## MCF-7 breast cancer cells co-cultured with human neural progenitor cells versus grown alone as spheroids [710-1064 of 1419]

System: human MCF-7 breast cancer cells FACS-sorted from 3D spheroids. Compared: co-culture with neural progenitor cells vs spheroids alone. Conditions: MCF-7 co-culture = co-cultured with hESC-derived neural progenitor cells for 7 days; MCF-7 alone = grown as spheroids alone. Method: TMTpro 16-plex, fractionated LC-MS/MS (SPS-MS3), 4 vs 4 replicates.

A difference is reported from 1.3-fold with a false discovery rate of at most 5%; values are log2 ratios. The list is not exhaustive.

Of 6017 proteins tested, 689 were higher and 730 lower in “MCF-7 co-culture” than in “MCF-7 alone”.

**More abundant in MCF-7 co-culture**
gene	protein_name	log2_ratio	replicates_agreeing
PRKCI	Protein kinase C iota type	+0.6	4/4
SRSF6	Serine/arginine-rich splicing factor 6	+0.6	4/4
DEK	Protein DEK	+0.6	4/4
LOX	Protein-lysine 6-oxidase	+0.6	4/4
POLG	DNA polymerase subunit gamma-1	+0.6	4/4
TRAPPC10	Trafficking protein particle complex subunit 10	+0.6	4/4
PEG10	Retrotransposon-derived protein PEG10	+0.6	4/4
GNPDA1	Glucosamine-6-phosphate deaminase 1	+0.6	4/4
LSR	Lipolysis-stimulated lipoprotein receptor	+0.6	4/4
RBM39	RNA-binding protein 39	+0.6	4/4
COG6	Conserved oligomeric Golgi complex subunit 6	+0.6	4/4
NANS	N-acetylneuraminate-9-phosphate synthase	+0.6	4/4
POFUT2	GDP-fucose protein O-fucosyltransferase 2	+0.6	4/4
BCKDHA	2-oxoisovalerate dehydrogenase subunit alpha, mitochondrial	+0.6	4/4
SAFB2	Scaffold attachment factor B2	+0.6	4/4
OXNAD1	Oxidoreductase NAD-binding domain-containing protein 1	+0.6	4/4
CDK5RAP3	CDK5 regulatory subunit-associated protein 3	+0.6	4/4
LRRC1	Leucine-rich repeat-containing protein 1	+0.6	3/3
EPHA7	Ephrin type-A receptor 7	+0.6	3/3
CPSF7	Cleavage and polyadenylation specificity factor subunit 7	+0.6	4/4
POLDIP2	Polymerase delta-interacting protein 2	+0.6	4/4
P3H2	Prolyl 3-hydroxylase 2	+0.6	4/4
UBC	Polyubiquitin-C	+0.6	4/4
RAB11FIP2	Rab11 family-interacting protein 2	+0.6	3/3
NBEA	Neurobeachin	+0.6	4/4
MTM1	Myotubularin	+0.6	3/3
BCAP31	B-cell receptor-associated protein 31	+0.6	4/4
SORBS3	Vinexin	+0.6	4/4
RP2	Protein XRP2	+0.6	4/4
DDI2	Protein DDI1 homolog 2	+0.6	4/4
LYRM4	LYR motif-containing protein 4	+0.6	4/4
COL3A1	Collagen alpha-1(III) chain	+0.6	4/4
MRPL55	Large ribosomal subunit protein mL55	+0.6	4/4
DARS2	Aspartate--tRNA ligase, mitochondrial	+0.6	4/4
RELB	Transcription factor RelB	+0.6	3/3
EPHX2	Bifunctional epoxide hydrolase 2	+0.5	4/4
PALM2AKAP2	PALM2-AKAP2 fusion protein	+0.5	4/4
KLHL36	Kelch-like protein 36	+0.5	3/3
SDCCAG8	Serologically defined colon cancer antigen 8	+0.5	3/3
ERGIC1	Endoplasmic reticulum-Golgi intermediate compartment protein 1	+0.5	4/4
SRSF3	Serine/arginine-rich splicing factor 3	+0.5	4/4
AKT1S1	Proline-rich AKT1 substrate 1	+0.5	4/4
S100A16	Protein S100-A16	+0.5	4/4
GANAB	Neutral alpha-glucosidase AB	+0.5	4/4
AKAP11	A-kinase anchor protein 11	+0.5	3/3
ARHGAP32	Rho GTPase-activating protein 32	+0.5	4/4
SAFB	Scaffold attachment factor B1	+0.5	4/4
SIRT5	NAD-dependent protein deacylase sirtuin-5, mitochondrial	+0.5	4/4
ACAD9	Complex I assembly factor ACAD9, mitochondrial	+0.5	4/4
RABEP2	Rab GTPase-binding effector protein 2	+0.5	3/3
DDX39A	ATP-dependent RNA helicase DDX39A	+0.5	4/4
SCPEP1	Retinoid-inducible serine carboxypeptidase	+0.5	4/4
SQSTM1	Sequestosome-1	+0.5	4/4
SRSF4	Serine/arginine-rich splicing factor 4	+0.5	4/4
PAPOLG	Poly(A) polymerase gamma	+0.5	3/3
APP	Amyloid-beta precursor protein	+0.5	4/4
MIER3	Mesoderm induction early response protein 3	+0.5	4/4
LUC7L3	Luc7-like protein 3	+0.5	4/4
SEPTIN11	Septin-11	+0.5	4/4
LMBRD1	Lysosomal cobalamin transport escort protein LMBD1	+0.5	4/4
PTPRF	Receptor-type tyrosine-protein phosphatase F	+0.5	4/4
WDR81	WD repeat-containing protein 81	+0.5	3/3
MEF2A	Myocyte-specific enhancer factor 2A	+0.5	3/3
RNPC3	RNA-binding region-containing protein 3	+0.5	4/4
ANKMY2	Ankyrin repeat and MYND domain-containing protein 2	+0.5	4/4
SPATS2	Spermatogenesis-associated serine-rich protein 2	+0.5	4/4
VARS2	Valine--tRNA ligase, mitochondrial	+0.5	4/4
TGFBRAP1	Transforming growth factor-beta receptor-associated protein 1	+0.5	4/4
GLB1	Beta-galactosidase	+0.5	4/4
CTSL	Procathepsin L	+0.5	4/4
PWP1	Periodic tryptophan protein 1 homolog	+0.5	4/4
AUH	Methylglutaconyl-CoA hydratase, mitochondrial	+0.5	4/4
ZNF326	DBIRD complex subunit ZNF326	+0.5	4/4
MRPS27	Small ribosomal subunit protein mS27	+0.5	4/4
RTN3	Reticulon-3	+0.5	4/4
PHF20L1	PHD finger protein 20-like protein 1	+0.5	4/4
SCARB2	Lysosome membrane protein 2	+0.5	4/4
COG3	Conserved oligomeric Golgi complex subunit 3	+0.5	4/4
TUFM	Elongation factor Tu, mitochondrial	+0.5	4/4
FBXO2	F-box only protein 2	+0.5	3/3
HARS2	Histidine--tRNA ligase, mitochondrial	+0.5	4/4
RBM45	RNA-binding protein 45	+0.5	4/4
TBC1D2B	TBC1 domain family member 2B	+0.5	4/4
RUSF1	RUS family member 1	+0.5	3/3
DOCK6	Dedicator of cytokinesis protein 6	+0.5	4/4
NFS1	Cysteine desulfurase	+0.5	4/4
HSPA4	Heat shock 70 kDa protein 4	+0.5	4/4
HSD17B4	Peroxisomal multifunctional enzyme type 2	+0.5	4/4
SEH1L	Nucleoporin SEH1	+0.5	4/4
HNRNPA2B1	Heterogeneous nuclear ribonucleoproteins A2/B1	+0.5	4/4
PML	Protein PML	+0.5	4/4
ARRDC1	Arrestin domain-containing protein 1	+0.5	3/3
LARS2	Leucine--tRNA ligase, mitochondrial	+0.5	4/4
NIPSNAP3A	Protein NipSnap homolog 3A	+0.5	4/4
CIRBP	Cold-inducible RNA-binding protein	+0.5	4/4
PLOD3	Multifunctional procollagen lysine hydroxylase and glycosyltransferase LH3	+0.5	4/4
PRPS1	Ribose-phosphate pyrophosphokinase 1	+0.5	4/4
RXRA	Retinoic acid receptor RXR-alpha	+0.5	4/4
MID2	Probable E3 ubiquitin-protein ligase MID2	+0.5	3/3
STXBP1	Syntaxin-binding protein 1	+0.5	4/4
TBC1D20	TBC1 domain family member 20	+0.5	4/4
ENDOG	Endonuclease G, mitochondrial	+0.5	4/4
DLD	Dihydrolipoyl dehydrogenase, mitochondrial	+0.5	4/4
ESF1	ESF1 homolog	+0.5	4/4
CPOX	Oxygen-dependent coproporphyrinogen-III oxidase, mitochondrial	+0.5	4/4
SULF2	Extracellular sulfatase Sulf-2	+0.5	3/3
OPLAH	5-oxoprolinase	+0.5	4/4
THNSL1	Threonine synthase-like 1	+0.5	4/4
POLI	DNA polymerase iota	+0.5	3/3
KRT20	Keratin, type I cytoskeletal 20	+0.5	3/3
PGRMC2	Membrane-associated progesterone receptor component 2	+0.5	4/4
MRI1	Methylthioribose-1-phosphate isomerase	+0.5	4/4
HSPA4L	Heat shock 70 kDa protein 4L	+0.5	4/4
SNRPE	Small nuclear ribonucleoprotein E	+0.5	4/4
PDXK	Pyridoxal kinase	+0.5	4/4
DAG1	Dystroglycan 1	+0.5	4/4
PPP1R2	Protein phosphatase inhibitor 2	+0.5	3/3
ZMYND11	Zinc finger MYND domain-containing protein 11	+0.5	3/3
PLOD1	Procollagen-lysine,2-oxoglutarate 5-dioxygenase 1	+0.5	4/4
CLTA	Clathrin light chain A	+0.5	4/4
IBA57	Iron-sulfur cluster assembly factor IBA57, mitochondrial	+0.5	4/4
SACS	Sacsin	+0.5	4/4
MPG	DNA-3-methyladenine glycosylase	+0.5	4/4
RNASEH2C	Ribonuclease H2 subunit C	+0.5	4/4
KRT8	Keratin, type II cytoskeletal 8	+0.5	4/4
NDUFS4	NADH dehydrogenase [ubiquinone] iron-sulfur protein 4, mitochondrial	+0.5	4/4
SF3B3	Splicing factor 3B subunit 3	+0.5	4/4
NDUFS5	NADH dehydrogenase [ubiquinone] iron-sulfur protein 5	+0.5	4/4
DNMT1	DNA (cytosine-5)-methyltransferase 1	+0.5	4/4
KDM3B	Lysine-specific demethylase 3B	+0.5	4/4
BRIP1	Fanconi anemia group J protein	+0.5	3/3
HIBCH	3-hydroxyisobutyryl-CoA hydrolase, mitochondrial	+0.5	4/4
TOM1	Target of Myb1 membrane trafficking protein	+0.5	4/4
LYAR	Cell growth-regulating nucleolar protein	+0.5	4/4
CIAO1	Probable cytosolic iron-sulfur protein assembly protein CIAO1	+0.5	4/4
KATNAL1	Katanin p60 ATPase-containing subunit A-like 1	+0.5	4/4
MRPL18	Large ribosomal subunit protein uL18m	+0.5	3/3
COG8	Conserved oligomeric Golgi complex subunit 8	+0.5	4/4
DTWD1	tRNA-uridine aminocarboxypropyltransferase 1	+0.5	4/4
B4E1Z4	Complement C2	+0.5	3/3
UVRAG	UV radiation resistance-associated gene protein	+0.5	3/3
MAN2B2	Epididymis-specific alpha-mannosidase	+0.5	4/4
KRI1	Protein KRI1 homolog	+0.5	4/4
BSDC1	BSD domain-containing protein 1	+0.5	4/4
SNRPD1	Small nuclear ribonucleoprotein Sm D1	+0.5	4/4
NSD2	Histone-lysine N-methyltransferase NSD2	+0.5	4/4
RBM47	RNA-binding protein 47	+0.5	4/4
SEPTIN10	Septin-10	+0.5	4/4
NFATC2IP	NFATC2-interacting protein	+0.5	4/4
SNRNP35	U11/U12 small nuclear ribonucleoprotein 35 kDa protein	+0.5	3/3
ST3GAL1	CMP-N-acetylneuraminate-beta-galactosamide-alpha-2,3-sialyltransferase 1	+0.5	4/4
CBX1	Chromobox protein homolog 1	+0.5	4/4
VPS13B	Intermembrane lipid transfer protein VPS13B	+0.5	3/3
KIF14	Kinesin-like protein KIF14	+0.5	3/3
POLA2	DNA polymerase alpha subunit B	+0.5	4/4
PBLD	Phenazine biosynthesis-like domain-containing protein	+0.5	4/4
UBP1	Upstream-binding protein 1	+0.5	3/3
PNPLA6	Patatin-like phospholipase domain-containing protein 6	+0.5	3/3
PTPRE	Receptor-type tyrosine-protein phosphatase epsilon	+0.5	3/3
STK26	Serine/threonine-protein kinase 26	+0.5	4/4
STK35	Serine/threonine-protein kinase 35	+0.5	3/3
UFL1	E3 UFM1-protein ligase 1	+0.5	4/4
APLP2	Amyloid beta precursor like protein 2	+0.5	4/4
SDHB	Succinate dehydrogenase [ubiquinone] iron-sulfur subunit, mitochondrial	+0.5	4/4
NCAM2	Neural cell adhesion molecule 2	+0.5	4/4
APMAP	Adipocyte plasma membrane-associated protein	+0.5	4/4
HK2	Hexokinase-2	+0.5	4/4
SOX9	Transcription factor SOX-9	+0.5	3/3
ARHGAP18	Rho GTPase-activating protein 18	+0.5	4/4
MTR	Methionine synthase	+0.5	4/4
MTIF2	Translation initiation factor IF-2, mitochondrial	+0.5	4/4
NSDHL	Sterol-4-alpha-carboxylate 3-dehydrogenase, decarboxylating	+0.5	4/4
RAB18	Ras-related protein Rab-18	+0.5	4/4
HP1BP3	Heterochromatin protein 1-binding protein 3	+0.5	4/4
NONO	Non-POU domain-containing octamer-binding protein	+0.5	4/4
DHFR	Dihydrofolate reductase	+0.5	4/4
MATR3	Matrin-3	+0.5	4/4
ZFYVE16	Zinc finger FYVE domain-containing protein 16	+0.5	4/4

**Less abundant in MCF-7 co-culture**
gene_name	description	log2_ratio	replicates_agreeing
TIFA	TRAF-interacting protein with FHA domain-containing protein A	-0.6	3/3
EZR	Ezrin	-0.6	4/4
WDR6	tRNA (34-2'-O)-methyltransferase regulator WDR6	-0.6	4/4
TMED4	Transmembrane emp24 domain-containing protein 4	-0.6	4/4
PNO1	RNA-binding protein PNO1	-0.6	4/4
DIP2A	Disco-interacting protein 2 homolog A	-0.6	3/3
RNF169	E3 ubiquitin-protein ligase RNF169	-0.6	4/4
UBE2A	Ubiquitin-conjugating enzyme E2 A	-0.6	4/4
VPS13C	Intermembrane lipid transfer protein VPS13C	-0.6	4/4
ATP6V1G1	V-type proton ATPase subunit G 1	-0.6	4/4
CTPS2	CTP synthase 2	-0.6	4/4
PFKP	ATP-dependent 6-phosphofructokinase, platelet type	-0.6	4/4
ERP29	Endoplasmic reticulum resident protein 29	-0.6	4/4
RPL18	Large ribosomal subunit protein eL18	-0.6	4/4
AMOTL2	Angiomotin-like protein 2	-0.6	3/3
PPFIA1	Liprin-alpha-1	-0.6	4/4
ALG13	UDP-N-acetylglucosamine transferase subunit ALG13	-0.6	3/3
TATDN1	Deoxyribonuclease TATDN1	-0.6	4/4
PPID	Peptidyl-prolyl cis-trans isomerase D	-0.6	4/4
PPIA	Peptidyl-prolyl cis-trans isomerase A	-0.6	4/4
VBP1	Prefoldin subunit 3	-0.6	4/4
RPS5	Small ribosomal subunit protein uS7	-0.6	4/4
ACOT11	Acyl-coenzyme A thioesterase 11	-0.6	3/3
FSD1	Fibronectin type III and SPRY domain-containing protein 1	-0.6	4/4
COMMD6	COMM domain-containing protein 6	-0.6	3/3
ZYX	Zyxin	-0.6	4/4
NOP58	Nucleolar protein 58	-0.6	4/4
AAMDC	Mth938 domain-containing protein	-0.6	3/3
ANP32A	Acidic leucine-rich nuclear phosphoprotein 32 family member A	-0.6	4/4
DLGAP4	Disks large-associated protein 4	-0.6	4/4
EIF4E2	Eukaryotic translation initiation factor 4E type 2	-0.6	4/4
ACTN4	Alpha-actinin-4	-0.6	4/4
RPS4X	Small ribosomal subunit protein eS4, X isoform	-0.6	4/4
PPA1	Inorganic pyrophosphatase	-0.6	4/4
CARD8	Caspase recruitment domain-containing protein 8	-0.6	4/4
CCDC120	Coiled-coil domain-containing protein 120	-0.6	3/3
FADS2	Acyl-CoA 6-desaturase	-0.6	3/3
NOSIP	Nitric oxide synthase-interacting protein	-0.6	4/4
PITPNC1	Cytoplasmic phosphatidylinositol transfer protein 1	-0.6	3/3
JARID2	Protein Jumonji	-0.6	3/3
ACSL3	Fatty acid CoA ligase Acsl3	-0.6	4/4
MYBBP1A	Myb-binding protein 1A	-0.6	4/4
VDAC1	Non-selective voltage-gated ion channel VDAC1	-0.6	4/4
UBFD1	Ubiquitin domain-containing protein UBFD1	-0.6	4/4
MPST	3-mercaptopyruvate sulfurtransferase	-0.6	4/4
RPL7	Large ribosomal subunit protein uL30	-0.6	4/4
B3GALNT1	UDP-GalNAc:beta-1,3-N-acetylgalactosaminyltransferase 1	-0.6	3/3
RPL39P5	Putative ribosomal protein eL39-like 5	-0.6	4/4
MPRIP	Myosin phosphatase Rho-interacting protein	-0.6	4/4
CARS1	Cysteine--tRNA ligase, cytoplasmic	-0.6	4/4
TIGAR	Fructose-2,6-bisphosphatase TIGAR	-0.6	4/4
HDAC3	Histone deacetylase 3	-0.6	4/4
YJU2	Splicing factor YJU2	-0.6	4/4
NUCKS1	Nuclear ubiquitous casein and cyclin-dependent kinase substrate 1	-0.6	4/4
TEX10	Testis-expressed protein 10	-0.6	4/4
CUTC	Copper homeostasis protein cutC homolog	-0.5	4/4
UBQLN1	Ubiquilin-1	-0.5	3/3
NHSL1	NHS-like protein 1	-0.5	3/3
ARL3	ADP-ribosylation factor-like protein 3	-0.5	4/4
BROX	BRO1 domain-containing protein BROX	-0.5	4/4
H2AC6	Histone H2A type 1-C	-0.5	3/3
SNX3	Sorting nexin-3	-0.5	4/4
PKP3	Plakophilin-3	-0.5	4/4
SPIRE1	Protein spire homolog 1	-0.5	4/4
RPL31	Large ribosomal subunit protein eL31	-0.5	4/4
CHMP5	Charged multivesicular body protein 5	-0.5	4/4
TUBA1C	Tubulin alpha-1C chain	-0.5	4/4
INF2	Inverted formin-2	-0.5	4/4
CCDC85C	Coiled-coil domain-containing protein 85C	-0.5	3/3
TRAF7	E3 ubiquitin-protein ligase TRAF7	-0.5	3/3
NOL9	Polynucleotide 5'-hydroxyl-kinase NOL9	-0.5	4/4
CELF1	CUGBP Elav-like family member 1	-0.5	4/4
LXN	Latexin	-0.5	4/4
CKAP2	Cytoskeleton-associated protein 2	-0.5	3/3
PTS	6-pyruvoyl tetrahydrobiopterin synthase	-0.5	4/4
NDUFA12	NADH dehydrogenase [ubiquinone] 1 alpha subcomplex subunit 12	-0.5	3/3
PPP2R5D	Serine/threonine-protein phosphatase 2A 56 kDa regulatory subunit delta isoform	-0.5	4/4
TRIM5	Tripartite motif-containing protein 5	-0.5	3/3
RSU1	Ras suppressor protein 1	-0.5	4/4
WIPF1	WAS/WASL-interacting protein family member 1	-0.5	3/3
NOL6	Nucleolar protein 6	-0.5	4/4
PES1	Pescadillo homolog	-0.5	4/4
SCRIB	Protein scribble homolog	-0.5	4/4
PFN1	Profilin-1	-0.5	4/4
NOC2L	Nucleolar complex protein 2 homolog	-0.5	4/4
OSTF1	Osteoclast-stimulating factor 1	-0.5	4/4
BTD	Biotinidase	-0.5	4/4
PARK7	Parkinson disease protein 7	-0.5	4/4
TRIM26	Tripartite motif-containing protein 26	-0.5	4/4
SIPA1L1	Signal-induced proliferation-associated 1-like protein 1	-0.5	4/4
IDI1	Isopentenyl-diphosphate Delta-isomerase 1	-0.5	4/4
ITPK1	Inositol-tetrakisphosphate 1-kinase	-0.5	4/4
TXNDC17	Thioredoxin domain-containing protein 17	-0.5	4/4
MAPRE1	Microtubule-associated protein RP/EB family member 1	-0.5	4/4
ATXN2L	Ataxin-2-like protein	-0.5	4/4
SCP2	Sterol carrier protein 2	-0.5	4/4
INTS5	Integrator complex subunit 5	-0.5	4/4
RMDN1	Regulator of microtubule dynamics protein 1	-0.5	4/4
OTUD4	OTU domain-containing protein 4	-0.5	4/4
ZPR1	Zinc finger protein ZPR1	-0.5	4/4
MDH2	Malate dehydrogenase, mitochondrial	-0.5	4/4
ENAH	Protein enabled homolog	-0.5	4/4
MYO5A	Unconventional myosin-Va	-0.5	4/4
GGA3	ADP-ribosylation factor-binding protein GGA3	-0.5	4/4
ACTN1	Alpha-actinin-1	-0.5	4/4
CAPN9	Calpain-9	-0.5	3/3
PIGK	GPI-anchor transamidase	-0.5	3/3
MOV10	Helicase MOV-10	-0.5	4/4
PPP3CB	Serine/threonine-protein phosphatase 2B catalytic subunit beta isoform	-0.5	4/4
GLA	Alpha-galactosidase A	-0.5	4/4
VPS37B	Vacuolar protein sorting-associated protein 37B	-0.5	3/3
PPP1R12A	Protein phosphatase 1 regulatory subunit 12A	-0.5	4/4
CEP170B	Centrosomal protein of 170 kDa protein B	-0.5	4/4
CENPB	Major centromere autoantigen B	-0.5	3/3
ADISSP	Adipose-secreted signaling protein	-0.5	4/4
AHNAK	Neuroblast differentiation-associated protein AHNAK	-0.5	4/4
KIAA1191	Putative monooxygenase p33MONOX	-0.5	4/4
RPS25	Small ribosomal subunit protein eS25	-0.5	4/4
PAIP1	Polyadenylate-binding protein-interacting protein 1	-0.5	4/4
TUBB6	Tubulin beta-6 chain	-0.5	4/4
GMFB	Glia maturation factor beta	-0.5	4/4
CHEK1	Serine/threonine-protein kinase Chk1	-0.5	3/3
KIAA0513	Uncharacterized protein KIAA0513	-0.5	4/4
AGR3	Anterior gradient protein 3	-0.5	4/4
MIB2	E3 ubiquitin-protein ligase MIB2	-0.5	3/3
COL18A1	Collagen alpha-1(XVIII) chain	-0.5	4/4
RPL18A	Large ribosomal subunit protein eL20	-0.5	4/4
LHPP	Phospholysine phosphohistidine inorganic pyrophosphate phosphatase	-0.5	4/4
ARL6	ADP-ribosylation factor-like protein 6	-0.5	4/4
E2F4	Transcription factor E2F4	-0.5	3/3
DNAJC7	DnaJ homolog subfamily C member 7	-0.5	4/4
AP4S1	AP-4 complex subunit sigma-1	-0.5	4/4
ACBD6	Acyl-CoA-binding domain-containing protein 6	-0.5	4/4
MANF	Mesencephalic astrocyte-derived neurotrophic factor	-0.5	4/4
RRP12	RRP12-like protein	-0.5	4/4
KIF21A	Kinesin-like protein KIF21A	-0.5	4/4
NOB1	RNA-binding protein NOB1	-0.5	4/4
PSMD10	26S proteasome non-ATPase regulatory subunit 10	-0.5	4/4
ESRP1	Epithelial splicing regulatory protein 1	-0.5	4/4
RAB21	Ras-related protein Rab-21	-0.5	4/4
TARBP2	RISC-loading complex subunit TARBP2	-0.5	3/3
SENP3	Sentrin-specific protease 3	-0.5	4/4
PCBP2	Poly(rC)-binding protein 2	-0.5	4/4
YARS1	Tyrosine--tRNA ligase, cytoplasmic	-0.5	4/4
MORC2	ATPase MORC2	-0.5	4/4
DDT	D-dopachrome decarboxylase	-0.5	4/4
MRPL16	Large ribosomal subunit protein uL16m	-0.5	3/3
PCNP	PEST proteolytic signal-containing nuclear protein	-0.5	4/4
SH2D3A	SH2 domain-containing protein 3A	-0.5	3/3
FNTB	Protein farnesyltransferase subunit beta	-0.5	4/4
WDR43	WD repeat-containing protein 43	-0.5	4/4
SF3B6	Splicing factor 3B subunit 6	-0.5	4/4
F11R	Junctional adhesion molecule A	-0.5	4/4
ASB1	Ankyrin repeat and SOCS box protein 1	-0.5	4/4
METTL1	tRNA (guanine-N(7)-)-methyltransferase	-0.5	4/4
PPP3CA	Protein phosphatase 3 catalytic subunit alpha	-0.5	4/4
PPAT	Amidophosphoribosyltransferase	-0.5	4/4
RIN1	Ras and Rab interactor 1	-0.5	4/4
PGLS	6-phosphogluconolactonase	-0.5	4/4
KXD1	KxDL motif-containing protein 1	-0.5	4/4
KIAA1143	Uncharacterized protein KIAA1143	-0.5	4/4
AIMP2	Aminoacyl tRNA synthase complex-interacting multifunctional protein 2	-0.5	4/4
CORO1C	Coronin-1C	-0.5	4/4
BCAT1	Branched-chain-amino-acid aminotransferase, cytosolic	-0.5	4/4
DNAAF5	Dynein axonemal assembly factor 5	-0.5	4/4
TUBB3	Tubulin beta-3 chain	-0.5	4/4
IRS1	Insulin receptor substrate 1	-0.5	4/4
HERC2	E3 ubiquitin-protein ligase HERC2	-0.5	4/4
PFN2	Profilin-2	-0.5	4/4
ATP5F1E	ATP synthase F(1) complex subunit epsilon, mitochondrial	-0.5	4/4
TRIM27	Zinc finger protein RFP	-0.5	4/4
RPS2	Small ribosomal subunit protein uS5	-0.5	4/4
CD58	Lymphocyte function-associated antigen 3	-0.5	4/4
ADO	2-aminoethanethiol dioxygenase	-0.5	4/4
CAMK1D	Calcium/calmodulin-dependent protein kinase type 1D	-0.5	4/4
HELZ	Probable helicase with zinc finger domain	-0.5	4/4
RFK	Riboflavin kinase	-0.5	4/4